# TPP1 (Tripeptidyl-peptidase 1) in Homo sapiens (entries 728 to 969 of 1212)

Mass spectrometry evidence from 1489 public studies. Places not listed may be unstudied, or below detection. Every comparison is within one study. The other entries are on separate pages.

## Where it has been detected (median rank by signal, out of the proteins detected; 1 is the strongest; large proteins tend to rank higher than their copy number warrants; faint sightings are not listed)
- intracellular in epithelial cells (Pseudomonas aeruginosa with Homo sapiens); rank 2600 of 4200 (1 study)
- PSN1 cells; rank 3700 of 8900 (1 study)
- HSB-2 cells; rank 2300 of 3300 (1 study)
- A549 cells (Homo sapiens with Human adenovirus C serotype 5); rank 3000 of 5600 (1 study)
- D283 Med cells; rank 3900 of 9600 (1 study)
- LUHMES cells; rank 2800 of 4700 (2 studies, 2200 to 3400)
- ChiPS4 cells; rank 2500 of 3900 (1 study)
- GP2d cells; rank 3300 of 6700 (1 study)
- SUM159PT cells; rank 3100 of 5600 (5 studies, 2100 to 3100)
- SW480 and SW620 cells; rank 2500 of 3700 (1 study)
- Hs 578T cells; rank 3100 of 5600 (2 studies, 2600 to 3700)
- MDA-MB-468 cells; rank 3100 of 5600 (5 studies, 1300 to 4100)
- luminal progenitor cells; rank 3200 of 5800 (1 study)
- MFM223 and MDA-MB-231 cells; rank 3500 of 6900 (1 study)
- NB1 cells; rank 3900 of 8300 (2 studies, 3100 to 4600)
- BeWo b30 cells; rank 2700 of 4000 (1 study)
- gingival fibroblasts (Homo sapiens with Human alphaherpesvirus 1); rank 3100 of 5200 (1 study)
- NCI-H1568 cells; rank 3700 of 7200 (1 study)
- AC16 cells (Homo sapiens with Severe acute respiratory syndrome coronavirus 2); rank 2900 of 4400 (1 study)
- kidney tubules; rank 3100 of 5000 (1 study)
- trophectoderm-like cells; rank 4100 of 8600 (1 study)
- DAOY cells; rank 3500 of 5900 (2 studies, 2400 to 4500)
- HFFF-TERT fibroblasts (Homo sapiens with human cytomegalovirus); rank 3400 of 5800 (1 study)
- cancer cell lines; rank 3800 of 6900 (2 studies, 3600 to 4000)
- bladder cancer cell lines; rank 3100 of 4900 (1 study)
- renal proximal tubular epithelial cells; rank 3900 of 7500 (1 study)
- HEK293 Flp-In cells; rank 4200 of 8400 (1 study)
- MDA-MB-231-LM2 cells; rank 3400 of 5600 (1 study)
- HUVEC-CS cells; rank 3600 of 5900 (1 study)
- renal proximal tubular epithelial cells (Homo sapiens with BK polyomavirus); rank 4000 of 7500 (1 study)
- ovarian clear cell carcinoma cells; rank 3600 of 6100 (1 study)
- SNU-C5 cells (Homo sapiens with Escherichia coli); rank 4400 of 9100 (1 study)
- TIG-3 cells; rank 3800 of 6700 (1 study)
- SK-N-BE(2) cells; rank 3800 of 6600 (2 studies, 2800 to 4800)
- SK-N-BE(2)-C cells; rank 3300 of 4700 (1 study)
- MOLT-4 cells; rank 3700 of 6100 (1 study)
- SNU-C5 cells; rank 4300 of 8000 (1 study)
- SK-N-BE(2) cells (Homo sapiens with Human alphaherpesvirus 3); rank 3600 of 5600 (1 study)
- HFFF-TERT fibroblasts; rank 4100 of 6900 (2 studies, 2900 to 5300)
- Flp-In 293 cells; rank 4300 of 7700 (1 study)
- LM3 cells; rank 3700 of 5300 (1 study)
- RC-K8 cells; rank 4500 of 7800 (1 study)
- NALM-6 cells; rank 4600 of 8100 (1 study)
- OCI-Ly1 cells; rank 4600 of 7900 (1 study)
- HaCaT cells (Homo sapiens with Human alphaherpesvirus 1); rank 4300 of 6600 (1 study)
- HFFF-TERT fibroblasts (Homo sapiens with Vaccinia virus); rank 4400 of 6900 (2 studies, 3600 to 5300)
- urothelial cells; rank 4700 of 7500 (1 study)
- MEL202 R625G-DEG cells; rank 4800 of 7900 (1 study)
- urothelial cells (Homo sapiens with BK polyomavirus); rank 4700 of 7500 (1 study)
- KCNR cells; rank 5100 of 8700 (1 study)
- LPS141 cells; rank 4500 of 6600 (1 study)
- OV231 cells; rank 4700 of 7200 (1 study)
- MCF7 and T47D cells; rank 4800 of 7400 (1 study)
- Mast97 cells; rank 5200 of 8700 (1 study)
- MAST109 cells; rank 5300 of 8700 (1 study)
- 1BR3-hTERT cells; rank 5000 of 7400 (1 study)
- embryoid bodies; rank 6300 of 9500 (1 study)

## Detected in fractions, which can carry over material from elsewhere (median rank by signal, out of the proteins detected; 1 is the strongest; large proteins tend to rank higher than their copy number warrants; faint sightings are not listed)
- Capan-2 cells, culture medium; rank 18 of 560 (1 study)
- IMR-90 cells, lysosomes; rank 38 of 1300 (1 study)
- HEK293T cells, lysosomes; rank 62 of 2700 (1 study)
- RKO cells, culture medium; rank 65 of 2200 (1 study)
- K562 cells, mitochondria; rank 81 of 3100 (1 study)
- K562 cells, lysosomes; rank 91 of 3700 (1 study)
- angular gyrus, Sarkosyl-soluble fraction; rank 120 of 4000 (1 study)
- Caco-2 cells, culture medium; rank 90 of 2100 (2 studies, 74 to 100)
- pancreatic stellate cells, culture medium; rank 78 of 1100 (1 study)
- HT-29 cells, culture medium; rank 110 of 2200 (1 study)
- MIA PaCa-2 cells, culture medium; rank 120 of 2500 (3 studies, 20 to 260)
- liver, low-speed pellet; rank 160 of 3600 (1 study)
- liver, microsomes; rank 170 of 3800 (1 study)
- urine, extracellular vesicles; rank 110 of 1700 (7 studies, 49 to 270)
- AsPC-1 cells, culture medium; rank 100 of 1300 (1 study)
- COLO 205 cells, culture medium; rank 140 of 2200 (1 study)
- DiFi cells, supermeres; rank 96 of 1100 (2 studies, 93 to 98)
- HaCaT cells, culture medium; rank 96 of 890 (2 studies, 92 to 99)
- HPDE H6c7 cells, culture medium; rank 78 of 510 (1 study)
- retinal pigment epithelium, mitochondria-enriched fraction; rank 230 of 4100 (1 study)
- aqueous humor, depleted of abundant proteins; rank 88 of 530 (1 study)
- HT-29 cells, extracellular vesicles; rank 190 of 2300 (1 study)
- cerebral cortex, microvessels; rank 320 of 6100 (1 study)
- LS1034 cells, culture medium; rank 340 of 5700 (1 study)
- metastatic melanoma tissue, extracellular vesicles; rank 370 of 6000 (1 study)
- colorectal cancer organoids, culture medium; rank 290 of 3700 (1 study)
- K562 cells, lysosomal insoluble fraction; rank 290 of 3600 (1 study)
- kidney tubulointerstitium, cellular fraction; rank 220 of 2000 (1 study)
- breast adipose tissue, extracellular vesicles; rank 240 of 2300 (1 study)
- MHCC97L cells, culture medium; rank 170 of 1100 (1 study)
- T98G cells, culture medium; rank 110 of 450 (1 study)
- HEK293 cells, culture medium; rank 200 of 1300 (1 study)
- A549 cells, culture medium; rank 310 of 2900 (2 studies, 260 to 350)
- U2OS cells, mitochondrial membranes; rank 340 of 3600 (1 study)
- BxPC-3 cells, culture medium; rank 290 of 2600 (1 study)
- DiFi cells, extracellular nanoparticles; rank 210 of 1300 (1 study)
- LoVo cells, culture medium; rank 270 of 2100 (1 study)
- HCT116 cells, membranes; rank 370 of 3800 (1 study)
- glomerulus, cellular fraction; rank 290 of 2300 (1 study)
- pancreatic cancer stem cells, culture medium; rank 230 of 1400 (1 study)
- SUIT-2 cells, culture medium; rank 270 of 1900 (1 study)
- stem cells from human exfoliated deciduous teeth, culture medium; rank 290 of 2100 (1 study)
- JEG-3 cells, extracellular vesicles; rank 260 of 1600 (1 study)
- LN-18 cells, culture medium; rank 150 of 510 (1 study)
- dental pulp stem cells, culture medium; rank 310 of 2300 (1 study)
- bone marrow mesenchymal stromal cells, culture medium; rank 290 of 1900 (1 study)
- KM12L4a cells, culture medium; rank 350 of 2700 (1 study)
- PANC-1 cells, culture medium; rank 270 of 1600 (3 studies, 20 to 300)
- cingulate gyrus, sarkosyl-insoluble fraction; rank 220 of 1100 (1 study)
- JEG-3 cells, extracellular vesicles (Homo sapiens with Zika virus); rank 280 of 1600 (1 study)
- HepG2 cells, mitochondria; rank 300 of 1700 (1 study)
- H1975 cells, culture medium; rank 220 of 920 (2 studies, 180 to 260)
- retina, RIPA buffer extract; rank 490 of 4600 (1 study)
- HBEC34-KT cells, culture medium; rank 520 of 5000 (1 study)
- myeloma plasma cells, cell surface; rank 330 of 2000 (1 study)
- P493-6 cells, membranes; rank 380 of 2700 (1 study)
- substantia nigra pars compacta, neuromelanin granules; rank 260 of 1200 (1 study)
- KU812 cells, RNA-binding proteome; rank 280 of 1400 (1 study)
- liver, RIPA-soluble fraction; rank 360 of 2200 (1 study)
- HUVEC, culture medium; rank 420 of 3100 (1 study)
- SW480 cells, culture medium; rank 470 of 3700 (2 studies, 260 to 690)
- cerebrospinal fluid, extracellular vesicles; rank 290 of 1300 (1 study)
- cerebrospinal fluid, depleted of abundant proteins; rank 310 of 1400 (2 studies, 140 to 480)
- HNSCC cell lines, culture medium; rank 460 of 3000 (1 study)
- adipose-derived mesenchymal stromal cells, culture medium; rank 250 of 880 (3 studies, 83 to 580)
- H3255 cells, culture medium; rank 240 of 840 (1 study)
- HCC4018 cells, culture medium; rank 330 of 1500 (1 study)
- nasal epithelial cells, mucus; rank 540 of 4000 (1 study)
- MDA-MB-231 cells, culture medium; rank 460 of 2800 (2 studies, 110 to 810)
- glioblastoma cells, culture medium; rank 420 of 2400 (1 study)
- pancreatic ductal adenocarcinoma cells, secretome; rank 480 of 3100 (1 study)
- HepG2 cells, culture medium; rank 300 of 1100 (1 study)
- lung, extracellular vesicles; rank 390 of 1800 (1 study)
- glioblastoma cells, mitochondria-associated membranes; rank 790 of 7500 (1 study)
- bronchial epithelial cells, mucus; rank 580 of 4000 (1 study)
- amniotic fluid, extracellular vesicles; rank 530 of 3400 (3 studies, 320 to 740)
- kidney organoids, cellular fraction; rank 630 of 4100 (1 study)
- A431 cells, culture medium; rank 330 of 1100 (1 study)
- WI-26 fibroblasts, culture medium; rank 450 of 2000 (1 study)
- kidney organoids, extracellular matrix; rank 610 of 3500 (1 study)
- substantia nigra, neuromelanin granules; rank 430 of 1800 (1 study)
- umbilical vein endothelial cells, mitochondria; rank 550 of 2900 (1 study)
- K562 cells, mitochondria insoluble fraction; rank 540 of 2700 (1 study)
- skin, cellular extract; rank 410 of 1500 (1 study)
- angular gyrus, sarkosyl-insoluble fraction; rank 700 of 4000 (1 study)
- platelets, secretome; rank 490 of 1900 (1 study)
- N/TERT keratinocytes, cell surface; rank 600 of 2800 (1 study)
- HCT116 cells, cytoplasm; rank 640 of 3200 (1 study)
- U2OS cells, mitochondria; rank 520 of 2100 (1 study)
- ARPE-19 cells, late endosomes; rank 560 of 2400 (1 study)
- pancreatic cancer cell lines, culture medium; rank 630 of 2900 (2 studies, 270 to 1000)
- ASC52telo cells, extracellular vesicles; rank 710 of 3700 (1 study)
- MIHA cells, extracellular vesicles; rank 500 of 1800 (1 study)
- bronchoalveolar lavage fluid, depleted of abundant proteins; rank 490 of 1700 (1 study)
- lung, soluble fraction; rank 580 of 2300 (1 study)
- skin, amyloid fibril extract; rank 520 of 1900 (1 study)
- HS-5 cells, culture medium; rank 550 of 1900 (1 study)
- myotubes, culture medium; rank 640 of 2500 (1 study)
- U2OS cells, mitochondria-enriched membranes; rank 790 of 3900 (1 study)
- HCT116 cells, nucleus; rank 900 of 4700 (1 study)
- iPSC-derived astrocytes, culture medium; rank 740 of 3100 (1 study)
- HCT116 cells, culture medium; rank 650 of 2400 (1 study)
- ARPE-19 cells, early endosomes; rank 680 of 2600 (1 study)
- HEK293T cells, mitochondria; rank 720 of 2800 (1 study)
- foreskin fibroblasts, cytoplasm; rank 1100 of 5900 (1 study)
- MDA-MB-468 cells, culture medium; rank 730 of 2400 (1 study)
- white matter, extracellular vesicles; rank 910 of 3500 (1 study)
- colorectal cancer cell lines, culture medium; rank 990 of 4100 (1 study)
- retina, lysis buffer extract; rank 1000 of 4400 (1 study)
- SH-SY5Y cells, plasma membrane; rank 1100 of 4600 (1 study)
- myoblasts, membranes; rank 900 of 3000 (1 study)
- HEK293F cells, microsomes; rank 1000 of 3500 (1 study)
- NGP cells, plasma membrane; rank 1300 of 5500 (1 study)
- LNCaP cells, extracellular vesicles; rank 1100 of 3800 (1 study)
- IMR-90 cells, soluble fraction; rank 1500 of 7100 (1 study)
- cancer-associated fibroblasts, culture medium; rank 1200 of 4100 (1 study)
- lung cancer cell lines, culture medium; rank 1200 of 4100 (1 study)
- brain white matter, myelin; rank 1300 of 4600 (1 study)
- HEK293 cells, mitochondria; rank 1700 of 7000 (2 studies, 1300 to 2000)
- cerebral cortex, synaptoneurosomes; rank 1500 of 5400 (1 study)
- spinal cord, synaptoneurosomes; rank 1500 of 5500 (1 study)
- engineered vascular tissue, soluble extract; rank 2000 of 8100 (1 study)
- engineered vascular tissue, ECM-enriched extract (guanidine); rank 2000 of 7800 (1 study)
- A549 cells, late endosomes (Homo sapiens with Influenza A virus); rank 2200 of 7200 (1 study)

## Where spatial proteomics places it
- lysosome; U2OS cells, Flp-In 293 cells, MRC-5 cells, fibroblasts, HFFF2 cells, HEK293 cells, CFBE41o- cells, A549 cells

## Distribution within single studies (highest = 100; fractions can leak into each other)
- skin cancer cell lines 100, liver cancer cell lines 85, central nervous system cancer cell lines 85, prostate cancer cell lines 81, down to biliary tract cancer cell lines 47
- hCMEC/D3 cells plasma membrane 100, hCMEC/D3 cells crude membranes 88, HBMEC/ciB cells plasma membrane 42, HBMEC/ciB cells crude membranes 37
- SUM185PE cells 100, MDA-MB-453 cells 54, MDA-MB-231 cells 54, HCC1937 cells 51, down to BT-549 cells 37
- hepatocytes 100, Kupffer cells 40, liver sinusoidal endothelial cells 14, hepatic stellate cells 12
- embryoid bodies 100, foreskin fibroblasts 95, embryonic stem cells 40
- embryoid bodies 100, foreskin fibroblasts 64, embryonic stem cells 35
- ECRF24 cells 100, ACHN cells 21
- OCI-AML3 cells 100, MM1 cells 86, Mono-Mac-6 cells 80, MOLM-13 cells 63, down to SD-1 cells 11
- SK-MEL-3 cells 100, G-361 cells 69, RPMI-7951 cells 43, SH-4 cells 42, down to A375 cells 30
- COG-LL-355h cells 100, COG-LL-317 cells 71, Kasumi-10 cells 55, TMD5 cells 52, down to MOLT-14 cells 14
- TT cells 100, SU.86.86 cells 50, KYSE-270 cells 38, COR-L24 cells 24
- Caco-2 cells membranes 100, SK-BR-3 cells membranes 37, PNT2 cells membranes 9
- HepG2 cells 100, PLC/PRF/5 cells 82, Hep3B cells 79, SNU-182 cells 54, down to PH5CH hepatocytes 21
- AsPC-1 cells 100, PANC-1 cells 73, SW1990 cells 47, Panc 10.05 cells 25, down to HPAC cells 21
- HepG2 cells 100, LNCaP cells 89, GAMG cells 51, RKO cells 41, down to HEK293 cells 7
- HepG2 cells 100, PLC/PRF/5 cells 82, Hep3B cells 79, SNU-182 cells 54, down to PH5CH-LTm cells 6
- astrocytes 100, GIN31 cells 39, GIN28 cells 38, GIN8 cells 18
- OVSAHO cells 100, KURAMOCHI cells 86, NIH:OVCAR-3 cells 70, ES-2 cells 45, down to A2780 cells 18
- fractions of MDA-MB-231 cells: motile vesicles 100, blebbisomes 100, large extracellular vesicles 98, small extracellular vesicles 38

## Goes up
- 6 Gy irradiation (48 h) vs untreated, in PBRM1 knockout cells — human 1BR3-hTERT immortalized fibroblasts — 2.5x (n=2)
- 22Rv1 prostate cancer cells vs benign RWPE-1 cells, both in MEM — human 22Rv1 prostate cancer cells vs human RWPE-1 benign prostate epithelial cells — 2x (n=3)
- PR8 virus with NS1 F103/M106 infection vs mock — human A549 cells — 1.6x (n=6)
- bleomycin (60 ug/mL, 72 h) vs DMSO control — human A549 lung adenocarcinoma cells — 1.6x (n=5)
- dexamethasone (1 µM, 48 h) vs untreated — human A549 lung adenocarcinoma cells — 2.4x (n=4)
- doxycycline-induced EWSR1-FLI1 knockdown vs untreated — human A673 Ewing sarcoma cells with doxycycline-inducible EWSR1-FLI1 shRNA — 2.8x (n=3)
- HIV-1 and SARS-CoV-2 co-infection vs mock — primary human brain astrocytes cultured from healthy cortical tissue — 1.4x (n=3)
- 24 h after induction vs uninduced, both DMSO vehicle — chromatin fraction of human BLaER1 cells — 2.7x (n=3)
- hESC-macrophage engraftment vs no macrophages, day 3 — engineered cardiac microtissues from human embryonic stem cell-derived cardiomyocytes and fibroblasts — 2x (n=7)
- hESC-macrophage engraftment vs no macrophages, day 14 — engineered cardiac microtissues from human embryonic stem cell-derived cardiomyocytes and fibroblasts — 1.6x (n=9)
- tazemetostat vs DMSO, wild-type HIV-1 infection — human CD4+ T cells infected in vitro with wild-type HIV-1 — 1.7x (n=6)
- TWS119 (7 µmol/L) vs DMSO — chronically stimulated human primary CD8+ T cells expanded in culture — 2.1x (n=3)
- doxycycline-induced EWSR1-FLI1 knockdown vs untreated — human CHLA-10 Ewing sarcoma cells with doxycycline-inducible EWSR1-FLI1 shRNA — 1.6x (n=3)
- 3 µM Compound X (18 h) vs DMSO vehicle — primary human intrahepatic cholangiocytes grown in culture — 1.8x (n=3)
- wild-type anastellin (30 µM, 24 h) vs untreated — conditioned basal media from primary human coronary artery smooth muscle cells — 3.6x (n=3)
- L37AY40A mutant anastellin (30 µM, 24 h) vs untreated — conditioned basal media from primary human coronary artery smooth muscle cells — 2.7x (n=3)
- cortical organoids (IDMA medium) vs undifferentiated iPSCs — 10-week cortical organoids differentiated from human induced pluripotent stem cells vs human induced pluripotent stem cells (UCLiOO017-A-1 line) — 2.9x (n=3)
- cortical organoids (BrainPhys medium) vs undifferentiated iPSCs — 10-week cortical organoids differentiated from human induced pluripotent stem cells vs human induced pluripotent stem cells (UCLiOO017-A-1 line) — 4.1x (n=3)
- Torin plus ATR inhibitor vs Torin alone — cultured human cells (FamC set) — 2.1x (n=4)
- Torin vs DMSO — cultured human cells (FamB set) — 1.4x (n=4)
- Torin plus ATR inhibitor vs Torin alone — cultured human cells (FamB set) — 2.2x (n=4)
- embryoid bodies vs iPSCs — embryoid bodies differentiated from human hi12 iPSCs vs human hi12 induced pluripotent stem cells — 2.4x (n=3)
- embryoid body differentiation vs undifferentiated stem cells — embryoid bodies differentiated from human H9 embryonic stem cells vs human H9 embryonic stem cells — 2.4x (n=3)
- embryoid body differentiation vs undifferentiated stem cells — embryoid bodies differentiated from human HS980 embryonic stem cells vs human HS980 embryonic stem cells — 2.8x (n=3)
- Barrett's esophagus vs normal esophagus — esophageal biopsies from humans — 3x (n=5)
- doxycycline-induced EWSR1-FLI1 knockdown vs untreated — human EW-1 Ewing sarcoma cells with doxycycline-inducible EWSR1-FLI1 shRNA — 2.2x (n=3)
- doxycycline-induced EWSR1-FLI1 knockdown vs untreated — human EW-22 Ewing sarcoma cells with doxycycline-inducible EWSR1-FLI1 shRNA — 2.5x (n=3)
- doxycycline-induced EWSR1-ERG knockdown vs untreated — human EW-3 Ewing sarcoma cells with doxycycline-inducible EWSR1-ERG shRNA — 1.6x (n=3)
- doxycycline-induced EWSR1-FLI1 knockdown vs untreated — human EW-7 Ewing sarcoma cells with doxycycline-inducible EWSR1-FLI1 shRNA — 2x (n=3)
- YRDC knockdown vs control knockdown, both in high threonine medium — human GSC456 glioblastoma stem cells — 1.6x (n=4)
- gefitinib-resistant HCC827/GR vs parental HCC827 — human HCC827 lung adenocarcinoma cells — 2.4x (n=3)
- MRPS27 knockout vs wild type — human HEK293 cells — 3.2x (n=4)
- GTPBP8 knockout vs wild type — mitochondria isolated from human HEK293 cells — 1.5x (n=3)
- COX6B1 knockout vs wild type — human HEK293 cells — 1.5x (n=3)
- ATP5F1B knockout vs wild type — human HEK293 cells — 1.6x (n=3)
- chronic heat stress 39 °C for 1 day vs 37 °C, wild type — human HEK293T cells — 1.7x (n=3)
- chronic heat stress 39 °C for 4 days vs 37 °C, wild type — human HEK293T cells — 3.2x (n=3)
- chronic heat stress 39 °C for 1 day vs 37 °C, Hsp90α knockout — human HEK293T cells — 1.8x (n=3)
- chronic heat stress 39 °C for 4 days vs 37 °C, Hsp90α knockout — human HEK293T cells — 3.7x (n=3)
- chronic heat stress 39 °C for 4 days vs 37 °C, Hsp90β knockout — human HEK293T cells — 3.1x (n=3)
- TSPAN3 overexpression vs CD63 overexpression — extracellular vesicles from human HEK-293T cells — 1.7x (n=3)